**Chlamydomonas reinhardtii CHLRE_01g045600v5 non-specific serine/threonine protein kinase**

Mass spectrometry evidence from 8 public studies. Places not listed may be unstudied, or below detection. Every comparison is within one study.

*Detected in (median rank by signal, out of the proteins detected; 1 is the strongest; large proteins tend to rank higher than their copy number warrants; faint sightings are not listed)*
cultured cells	no. 2000 of 4400 (6 studies, 1000 to 3200)

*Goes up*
very low CO2 (24 h) vs high CO2, in wild type — Chlamydomonas reinhardtii CC-4349 cells grown photoautotrophically — 1.6× (n=6)

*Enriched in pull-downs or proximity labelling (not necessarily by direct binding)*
uL5c-HA pull-down vs untagged control, both after 15 min at 40 °C — anti-HA pull-downs of plastid ribosomes (uL5c-HA) from Chlamydomonas reinhardtii CC-1690 cells vs anti-HA pull-downs from Chlamydomonas reinhardtii CC-1690 cells without HA-tagged protein — quantified only in L5-HA 15 min heat (n=3)
uL5c-HA pull-down vs untagged control, both after 180 min at 40 °C — anti-HA pull-downs of plastid ribosomes (uL5c-HA) from Chlamydomonas reinhardtii CC-1690 cells vs anti-HA pull-downs from Chlamydomonas reinhardtii CC-1690 cells without HA-tagged protein — quantified only in L5-HA 180 min heat (n=3)